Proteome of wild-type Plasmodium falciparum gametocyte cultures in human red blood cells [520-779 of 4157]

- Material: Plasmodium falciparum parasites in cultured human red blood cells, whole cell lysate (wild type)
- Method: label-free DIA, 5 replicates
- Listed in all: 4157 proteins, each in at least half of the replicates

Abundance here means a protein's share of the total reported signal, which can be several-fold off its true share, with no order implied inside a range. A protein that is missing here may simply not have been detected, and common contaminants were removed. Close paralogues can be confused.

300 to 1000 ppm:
{"gene": "ALBA2", "protein_name": "DNA/RNA-binding protein ALBA2"}
{"gene": "FP1", "protein_name": "Falcipain-1"}
{"gene": "LAP", "protein_name": "Leucine aminopeptidase"}
{"gene": "PF3D7_0108700", "protein_name": "Secreted ookinete protein, putative"}
{"gene": "PF3D7_0219600", "protein_name": "Replication factor C subunit 1"}
{"gene": "PF3D7_0312800", "protein_name": "60S ribosomal protein L26, putative"}
{"gene": "PF3D7_0314700", "protein_name": "RING finger protein RNF1"}
{"gene": "PF3D7_0317700", "protein_name": "CPSF (Cleavage and polyadenylation specific factor), subunit A, putative"}
{"gene": "PF3D7_0318100", "protein_name": "Stomatin-like protein, putative"}
{"gene": "PF3D7_0318200", "protein_name": "DNA-directed RNA polymerase subunit"}
{"gene": "PF3D7_0409500", "protein_name": "NAD(P)-binding protein, putative"}
{"gene": "PF3D7_0422500", "protein_name": "Pre-mRNA-splicing helicase BRR2, putative"}
{"gene": "PF3D7_0501500", "protein_name": "Rhoptry-associated protein 3"}
{"gene": "PF3D7_0505500", "protein_name": "DNA mismatch repair protein"}
{"gene": "PF3D7_0519200", "protein_name": "V-type proton ATPase proteolipid subunit"}
{"gene": "PF3D7_0527500", "protein_name": "Hsc70-interacting protein"}
{"gene": "PF3D7_0528100", "protein_name": "AP complex subunit beta"}
{"gene": "PF3D7_0532100", "protein_name": "Early transcribed membrane protein 5"}
{"gene": "PF3D7_0608400", "protein_name": "Uncharacterized protein"}
{"gene": "PF3D7_0618000", "protein_name": "CCAAT-box DNA binding protein subunit B"}
{"gene": "PF3D7_0717700", "protein_name": "Seryl-tRNA synthetase"}
{"gene": "PF3D7_0807500", "protein_name": "Proteasome subunit alpha type-6, putative"}
{"gene": "PF3D7_0903900", "protein_name": "60S ribosomal protein L32"}
{"gene": "PF3D7_0905900", "protein_name": "Coatomer subunit beta'"}
{"gene": "PF3D7_0913200", "protein_name": "Elongation factor 1-beta"}
{"gene": "PF3D7_0918300", "protein_name": "Eukaryotic translation initiation factor 3 subunit F, putative"}
{"gene": "PF3D7_0924000", "protein_name": "Patatin-like phospholipase, putative"}
{"gene": "PF3D7_0934500", "protein_name": "V-type proton ATPase subunit E, putative"}
{"gene": "PF3D7_1012400", "protein_name": "Hypoxanthine phosphoribosyltransferase"}
{"gene": "PF3D7_1013300", "protein_name": "Uncharacterized protein"}
{"gene": "PF3D7_1023100", "protein_name": "Dynein heavy chain, putative"}
{"gene": "PF3D7_1118200", "protein_name": "Heat shock protein 90, putative"}
{"gene": "PF3D7_1120100", "protein_name": "Phosphoglycerate mutase"}
{"gene": "PF3D7_1123500", "protein_name": "Golgi protein 2"}
{"gene": "PF3D7_1125500", "protein_name": "Small nuclear ribonucleoprotein Sm D1"}
{"gene": "PF3D7_1126800", "protein_name": "RNA-binding protein, putative"}
{"gene": "PF3D7_1130400", "protein_name": "26S protease regulatory subunit 6A, putative"}
{"gene": "PF3D7_1132200", "protein_name": "CCT-alpha"}
{"gene": "PF3D7_1212400", "protein_name": "Tetratricopeptide repeat protein, putative"}
{"gene": "PF3D7_1212500", "protein_name": "Glycerol-3-phosphate 1-O-acyltransferase"}
{"gene": "PF3D7_1220000", "protein_name": "Zinc finger protein, putative"}
{"gene": "PF3D7_1223400", "protein_name": "P-type phospholipid transporter"}
{"gene": "PF3D7_1229700", "protein_name": "Uncharacterized protein"}
{"gene": "PF3D7_1234800", "protein_name": "Splicing factor 3B subunit 3, putative"}
{"gene": "PF3D7_1236100", "protein_name": "Clustered-asparagine-rich protein"}
{"gene": "PF3D7_1323200", "protein_name": "V-type proton ATPase subunit G, putative"}
{"gene": "PF3D7_1333000", "protein_name": "20 kDa chaperonin"}
{"gene": "PF3D7_1333300", "protein_name": "Transmembrane emp24 domain-containing protein, putative"}
{"gene": "PF3D7_1339400", "protein_name": "Cytochrome c oxidase subunit ApiCOX14, putative"}
{"gene": "PF3D7_1344200", "protein_name": "Endoplasmic reticulum chaperone GRP170"}
{"gene": "PF3D7_1353800", "protein_name": "Proteasome subunit alpha type"}
{"gene": "PF3D7_1353900", "protein_name": "Proteasome subunit alpha type"}
{"gene": "PF3D7_1372100", "protein_name": "PRESAN domain-containing protein"}
{"gene": "PF3D7_1403700", "protein_name": "Translocation associated membrane protein, putative"}
{"gene": "PF3D7_1419200", "protein_name": "Thioredoxin-like protein, putative"}
{"gene": "PF3D7_1426000", "protein_name": "60S ribosomal protein L21"}
{"gene": "PF3D7_1426900", "protein_name": "Cytochrome b-c1 complex subunit 6"}
{"gene": "PF3D7_1439600", "protein_name": "Cytochrome c oxidase subunit ApiCOX26, putative"}
{"gene": "PF3D7_1446500", "protein_name": "Nucleoporin NUP313, putative"}
{"gene": "PF3D7_1450300", "protein_name": "NADPH--cytochrome P450 reductase, putative"}
{"gene": "PF3D7_1465000", "protein_name": "Cytochrome c oxidase subunit ApiCOX25, putative"}
{"gene": "PF3D7_1466300", "protein_name": "26S proteasome regulatory subunit RPN2, putative"}
{"gene": "PF3D7_1468700", "protein_name": "Eukaryotic initiation factor 4A"}
{"gene": "PF3D7_1470400", "protein_name": "Mitochondrial pyruvate carrier"}
{"gene": "PF3D7_1471400", "protein_name": "Diacylglycerol kinase"}
{"gene": "PMT", "protein_name": "Phosphoethanolamine N-methyltransferase"}

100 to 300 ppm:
{"gene_name": "AAT1", "name": "Putative amino acid transporter AAT1"}
{"gene_name": "CBP2", "name": "CX3CL1-binding protein 2"}
{"gene_name": "COQ4", "name": "Ubiquinone biosynthesis protein COQ4 homolog, mitochondrial"}
{"gene_name": "FP3", "name": "Falcipain-3"}
{"gene_name": "M1AAP", "name": "Aminopeptidase N"}
{"gene_name": "MAL13P1.336", "name": "Uncharacterized protein MAL13P1.336"}
{"gene_name": "MAL13P1.96", "name": "Structural maintenance of chromosomes protein 2"}
{"gene_name": "MAL3P3.6", "name": "T-complex protein 1 subunit eta"}
{"gene_name": "MSP9", "name": "Merozoite surface protein 9"}
{"gene_name": "PF3D7_0107400", "name": "ATP synthase-associated protein, putative"}
{"gene_name": "PF3D7_0108000", "name": "Proteasome subunit beta"}
{"gene_name": "PF3D7_0108800", "name": "Mitochondrial carrier protein, putative"}
{"gene_name": "PF3D7_0109950", "name": "Uncharacterized protein"}
{"gene_name": "PF3D7_0115100", "name": "PRESAN domain-containing protein"}
{"gene_name": "PF3D7_0202500", "name": "Early transcribed membrane protein 2"}
{"gene_name": "PF3D7_0205900", "name": "26S proteasome regulatory subunit RPN1, putative"}
{"gene_name": "PF3D7_0304200", "name": "EH domain-containing protein"}
{"gene_name": "PF3D7_0306600", "name": "ATP synthase-associated protein, putative"}
{"gene_name": "PF3D7_0306800", "name": "CCT-beta"}
{"gene_name": "PF3D7_0308900", "name": "Splicing factor 3B subunit 1, putative"}
{"gene_name": "PF3D7_0312300", "name": "26S proteasome regulatory subunit RPN12, putative"}
{"gene_name": "PF3D7_0313600", "name": "Uncharacterized protein"}
{"gene_name": "PF3D7_0316500", "name": "Kinetochore protein NUF2, putative"}
{"gene_name": "PF3D7_0317000", "name": "Proteasome subunit alpha type-3, putative"}
{"gene_name": "PF3D7_0320100", "name": "Protein transport protein SEC22"}
{"gene_name": "PF3D7_0402000", "name": "PRESAN domain-containing protein"}
{"gene_name": "PF3D7_0402100", "name": "PRESAN domain-containing protein"}
{"gene_name": "PF3D7_0403100", "name": "Regulator of chromosome condensation, putative"}
{"gene_name": "PF3D7_0403200", "name": "Pre-mRNA splicing factor, putative"}
{"gene_name": "PF3D7_0406100", "name": "Vacuolar proton pump subunit B"}
{"gene_name": "PF3D7_0413600", "name": "26S protease regulatory subunit 6B, putative"}
{"gene_name": "PF3D7_0416800", "name": "Small GTP-binding protein sar1"}
{"gene_name": "PF3D7_0418200", "name": "Eukaryotic translation initiation factor 3 subunit M"}
{"gene_name": "PF3D7_0419600", "name": "Ran-specific GTPase-activating protein 1, putative"}
{"gene_name": "PF3D7_0422700", "name": "Eukaryotic initiation factor 4A-III, putative"}
{"gene_name": "PF3D7_0518500", "name": "ATP-dependent RNA helicase DDX23, putative"}
{"gene_name": "PF3D7_0520400", "name": "Single-stranded DNA-binding protein, putative"}
{"gene_name": "PF3D7_0525800", "name": "Inner membrane complex protein 1g, putative"}
{"gene_name": "PF3D7_0526900", "name": "Transmembrane emp24 domain-containing protein, putative"}
{"gene_name": "PF3D7_0530100", "name": "SNARE protein, putative"}
{"gene_name": "PF3D7_0601900", "name": "Uncharacterized protein"}
{"gene_name": "PF3D7_0604000", "name": "Uncharacterized protein"}
{"gene_name": "PF3D7_0605300", "name": "Aurora kinase"}
{"gene_name": "PF3D7_0608310", "name": "Sorting assembly machinery 50 kDa subunit, putative"}
{"gene_name": "PF3D7_0608700", "name": "T-complex protein 1 subunit zeta"}
{"gene_name": "PF3D7_0610900", "name": "Transcription elongation factor SPT5, putative"}
{"gene_name": "PF3D7_0612100", "name": "Eukaryotic translation initiation factor 3 subunit L"}
{"gene_name": "PF3D7_0616800", "name": "Malate:quinone oxidoreductase"}
{"gene_name": "PF3D7_0622600", "name": "Cytochrome b-c1 complex subunit 9, putative"}
{"gene_name": "PF3D7_0623100", "name": "Nuclear polyadenylated RNA-binding protein NAB2, putative"}
{"gene_name": "PF3D7_0627500", "name": "Protein DJ-1"}
{"gene_name": "PF3D7_0705700", "name": "40S ribosomal protein S29, putative"}
{"gene_name": "PF3D7_0706500", "name": "Uncharacterized protein"}
{"gene_name": "PF3D7_0716000", "name": "RNA-binding protein, putative"}
{"gene_name": "PF3D7_0717900", "name": "Thioredoxin-like protein"}
{"gene_name": "PF3D7_0718500", "name": "Prefoldin subunit 3"}
{"gene_name": "PF3D7_0719100", "name": "ATP synthase F0 subunit a-like protein, putative"}
{"gene_name": "PF3D7_0719200", "name": "NIMA related kinase 4"}
{"gene_name": "PF3D7_0719400", "name": "Uncharacterized protein"}
{"gene_name": "PF3D7_0720700", "name": "Phosphoinositide-binding protein, putative"}
{"gene_name": "PF3D7_0722700", "name": "Uncharacterized protein"}
{"gene_name": "PF3D7_0723900", "name": "RNA-binding protein, putative"}
{"gene_name": "PF3D7_0731500", "name": "Erythrocyte binding antigen-175"}
{"gene_name": "PF3D7_0731800", "name": "Alpha/beta hydrolase, putative"}
{"gene_name": "PF3D7_0803700", "name": "Tubulin gamma chain"}
{"gene_name": "PF3D7_0803800", "name": "Proteasome subunit beta"}
{"gene_name": "PF3D7_0815600", "name": "Eukaryotic translation initiation factor 3 subunit G"}
{"gene_name": "PF3D7_0816600", "name": "Chaperone protein ClpB1"}
{"gene_name": "PF3D7_0818700", "name": "DNA helicase, putative"}
{"gene_name": "PF3D7_0824800", "name": "Uncharacterized protein"}
{"gene_name": "PF3D7_0825400", "name": "ATP synthase-associated protein, putative"}
{"gene_name": "PF3D7_0904900", "name": "Copper-transporting ATPase"}
{"gene_name": "PF3D7_0905300", "name": "Dynein heavy chain, putative"}
{"gene_name": "PF3D7_0906400", "name": "Dynein intermediate light chain, putative"}
{"gene_name": "PF3D7_0908000", "name": "Plasma membrane protein 1, putative"}
{"gene_name": "PF3D7_0910300", "name": "Uncharacterized protein"}
{"gene_name": "PF3D7_0911100", "name": "START domain-containing protein"}
{"gene_name": "PF3D7_0912900", "name": "26S proteasome regulatory subunit RPN8, putative"}
{"gene_name": "PF3D7_0915400", "name": "Probable ATP-dependent 6-phosphofructokinase"}
{"gene_name": "PF3D7_0916700", "name": "RNA-binding protein musashi, putative"}
{"gene_name": "PF3D7_0919400", "name": "Protein disulfide isomerase"}
{"gene_name": "PF3D7_0923000", "name": "DNA-directed RNA polymerase II subunit RPB3, putative"}
{"gene_name": "PF3D7_0931700", "name": "PIH1 domain-containing protein, putative"}
{"gene_name": "PF3D7_1001500", "name": "Early transcribed membrane protein 10.1"}
{"gene_name": "PF3D7_1003100", "name": "Uncharacterized protein"}
{"gene_name": "PF3D7_1003800", "name": "U5 small nuclear ribonucleoprotein component, putative"}
{"gene_name": "PF3D7_1004400", "name": "RNA-binding protein, putative"}
{"gene_name": "PF3D7_1005500", "name": "Regulator of nonsense transcripts 1, putative"}
{"gene_name": "PF3D7_1011200.1", "name": "BET1-like protein, putative"}
{"gene_name": "PF3D7_1011400", "name": "Proteasome subunit beta"}
{"gene_name": "PF3D7_1014300", "name": "SPRY domain-containing protein, putative"}
{"gene_name": "PF3D7_1017900", "name": "26S proteasome regulatory subunit p55, putative"}
{"gene_name": "PF3D7_1021400", "name": "Transmembrane 9 superfamily member"}
{"gene_name": "PF3D7_1021900", "name": "PHAX domain-containing protein, putative"}
{"gene_name": "PF3D7_1023700", "name": "Uncharacterized protein"}
{"gene_name": "PF3D7_1024300", "name": "ATP synthase-associated protein, putative"}
{"gene_name": "PF3D7_1025800", "name": "Uncharacterized protein"}
{"gene_name": "PF3D7_1027700.1", "name": "Centrin-3"}
{"gene_name": "PF3D7_1028700", "name": "Merozoite TRAP-like protein"}
{"gene_name": "PF3D7_1032100", "name": "mRNA-decapping enzyme subunit 1, putative"}
{"gene_name": "PF3D7_1032500", "name": "Derlin"}
{"gene_name": "PF3D7_1033700", "name": "Bromodomain protein 1"}
{"gene_name": "PF3D7_1103100", "name": "60S acidic ribosomal protein P1, putative"}
{"gene_name": "PF3D7_1103700", "name": "Casein kinase II subunit beta"}
{"gene_name": "PF3D7_1104000", "name": "Phenylalanyl-tRNA synthetase beta subunit"}
{"gene_name": "PF3D7_1106000", "name": "RuvB-like helicase"}
{"gene_name": "PF3D7_1108800", "name": "Uncharacterized protein"}
{"gene_name": "PF3D7_1109900", "name": "60S ribosomal protein L36"}
{"gene_name": "PF3D7_1110500", "name": "Vacuolar protein sorting-associated protein 35"}
{"gene_name": "PF3D7_1113800", "name": "Uncharacterized protein"}
{"gene_name": "PF3D7_1115600", "name": "Peptidyl-prolyl cis-trans isomerase"}
{"gene_name": "PF3D7_1116400", "name": "Guanine nucleotide-exchange factor SEC12"}
{"gene_name": "PF3D7_1118500", "name": "Nucleolar protein 56, putative"}
{"gene_name": "PF3D7_1122100", "name": "GPI transamidase component GPI16, putative"}
{"gene_name": "PF3D7_1124000", "name": "Endoplasmic reticulum oxidoreductin, putative"}
{"gene_name": "PF3D7_1125200", "name": "Ubiquitin-like domain-containing protein"}
{"gene_name": "PF3D7_1127000", "name": "Protein phosphatase, putative"}
{"gene_name": "PF3D7_1128200", "name": "Multiprotein-bridging factor 1, putative"}
{"gene_name": "PF3D7_1134800", "name": "Coatomer subunit delta"}
{"gene_name": "PF3D7_1135900", "name": "3-oxo-5-alpha-steroid 4-dehydrogenase, putative"}
{"gene_name": "PF3D7_1139900", "name": "ER membrane protein complex subunit 8, putative"}
{"gene_name": "PF3D7_1140100", "name": "V-type proton ATPase subunit F"}
{"gene_name": "PF3D7_1141600", "name": "Dolichol-phosphate mannosyltransferase subunit 1"}
{"gene_name": "PF3D7_1143400", "name": "Eukaryotic translation initiation factor 4C"}
{"gene_name": "PF3D7_1147700", "name": "ATP synthase subunit delta, mitochondrial, putative"}
{"gene_name": "PF3D7_1148700", "name": "PRESAN domain-containing protein"}
{"gene_name": "PF3D7_1204300", "name": "Eukaryotic translation initiation factor 5A"}
{"gene_name": "PF3D7_1208900", "name": "Protein phosphatase PPM11, putative"}
{"gene_name": "PF3D7_1211700", "name": "DNA helicase"}
{"gene_name": "PF3D7_1212000", "name": "Glutathione peroxidase"}
{"gene_name": "PF3D7_1212800", "name": "Succinate dehydrogenase [ubiquinone] iron-sulfur subunit, mitochondrial"}
{"gene_name": "PF3D7_1214800", "name": "Uncharacterized protein"}
{"gene_name": "PF3D7_1215400", "name": "Uncharacterized protein"}
{"gene_name": "PF3D7_1216500", "name": "Male development gene 1"}
{"gene_name": "PF3D7_1223100", "name": "cAMP-dependent protein kinase regulatory subunit"}
{"gene_name": "PF3D7_1229500", "name": "T-complex protein 1 subunit gamma"}
{"gene_name": "PF3D7_1230800", "name": "Pre-mRNA-splicing regulator, putative"}
{"gene_name": "PF3D7_1234400", "name": "Microgamete surface protein MiGS, putative"}
{"gene_name": "PF3D7_1237300", "name": "Leucine-rich repeat protein"}
{"gene_name": "PF3D7_1238100", "name": "Calcyclin-binding protein"}
{"gene_name": "PF3D7_1238600", "name": "Sphingomyelin phosphodiesterase"}
{"gene_name": "PF3D7_1241200", "name": "Uncharacterized protein"}
{"gene_name": "PF3D7_1241900", "name": "Tetratricopeptide repeat protein, putative"}
{"gene_name": "PF3D7_1248500", "name": "Bax inhibitor 1, putative"}
{"gene_name": "PF3D7_1248900", "name": "26S protease regulatory subunit 8, putative"}
{"gene_name": "PF3D7_1306200", "name": "Alpha/beta hydrolase"}
{"gene_name": "PF3D7_1306400", "name": "26S protease regulatory subunit 10B, putative"}
{"gene_name": "PF3D7_1311500", "name": "26S protease regulatory subunit 7, putative"}
{"gene_name": "PF3D7_1319900", "name": "Uncharacterized protein"}
{"gene_name": "PF3D7_1321700", "name": "Splicing factor 1"}
{"gene_name": "PF3D7_1322200", "name": "TOG domain-containing protein"}
{"gene_name": "PF3D7_1327800", "name": "Ribose-phosphate pyrophosphokinase, putative"}
{"gene_name": "PF3D7_1328100", "name": "Proteasome subunit beta"}
{"gene_name": "PF3D7_1330800", "name": "RNA-binding protein, putative"}
{"gene_name": "PF3D7_1335100", "name": "Merozoite surface protein 7"}
{"gene_name": "PF3D7_1338100", "name": "26S proteasome regulatory subunit RPN3, putative"}
{"gene_name": "PF3D7_1338300", "name": "Elongation factor 1-gamma, putative"}
{"gene_name": "PF3D7_1341300", "name": "60S ribosomal protein L18-2, putative"}
{"gene_name": "PF3D7_1343300", "name": "CDT1-like protein, putative"}
{"gene_name": "PF3D7_1347400", "name": "Uncharacterized protein"}
{"gene_name": "PF3D7_1348700", "name": "WD repeat-containing protein 16, putative"}
{"gene_name": "PF3D7_1349500", "name": "Uncharacterized protein"}
{"gene_name": "PF3D7_1355100", "name": "DNA helicase"}
{"gene_name": "PF3D7_1355300", "name": "Histone-lysine N-methyltransferase, putative"}
{"gene_name": "PF3D7_1360200", "name": "ER membrane protein complex subunit 3"}
{"gene_name": "PF3D7_1364800", "name": "DNA-directed RNA polymerases I, II, and III subunit RPABC1, putative"}
{"gene_name": "PF3D7_1368100", "name": "26S proteasome regulatory subunit RPN11"}
{"gene_name": "PF3D7_1368800", "name": "DNA repair endonuclease XPF, putative"}
{"gene_name": "PF3D7_1402300", "name": "26S proteasome regulatory subunit RPN6"}
{"gene_name": "PF3D7_1403900", "name": "Serine/threonine protein phosphatase CPPED1, putative"}
{"gene_name": "PF3D7_1404900", "name": "Uncharacterized protein"}
{"gene_name": "PF3D7_1410000", "name": "ER membrane protein complex subunit 2"}
{"gene_name": "PF3D7_1417800", "name": "DNA replication licensing factor MCM2"}
{"gene_name": "PF3D7_1429800", "name": "Coatomer subunit beta, putative"}
{"gene_name": "PF3D7_1433600", "name": "Signal peptidase complex subunit SPC1, putative"}
{"gene_name": "PF3D7_1435500", "name": "Clathrin light chain"}
{"gene_name": "PF3D7_1437700", "name": "Succinyl-CoA ligase, putative"}
{"gene_name": "PF3D7_1441400", "name": "FACT complex subunit SSRP1"}
{"gene_name": "PF3D7_1446900", "name": "Glutaminyl-peptide cyclotransferase, putative"}
{"gene_name": "PF3D7_1451100", "name": "Elongation factor 2"}
{"gene_name": "PF3D7_1453700", "name": "HSP90 co-chaperone p23"}
{"gene_name": "PF3D7_1456300", "name": "Uncharacterized protein"}
{"gene_name": "PF3D7_1461600", "name": "Splicing factor 3B subunit 2, putative"}
{"gene_name": "PF3D7_1464900", "name": "ATP-dependent zinc metalloprotease FTSH, putative"}
{"gene_name": "PF3D7_1466900", "name": "Rhoptry protein"}
{"gene_name": "PF3D7_1470900", "name": "Proteasome subunit beta"}
{"gene_name": "PF3D7_1474600", "name": "Vacuole membrane protein 1, putative"}
{"gene_name": "PF3D7_1474800", "name": "Proteasome subunit alpha type-1, putative"}
{"gene_name": "PF3D7_1478000", "name": "PRESAN domain-containing protein"}
{"gene_name": "PFS230P", "name": "Male gametocyte surface protein P230p"}
{"gene_name": "ROPE", "name": "Repetitive organellar protein"}
{"gene_name": "SHMT", "name": "Serine hydroxymethyltransferase"}
{"gene_name": "SUB2", "name": "Subtilisin-like protease 2"}
{"gene_name": "VPS26", "name": "Vacuolar protein sorting-associated protein 26"}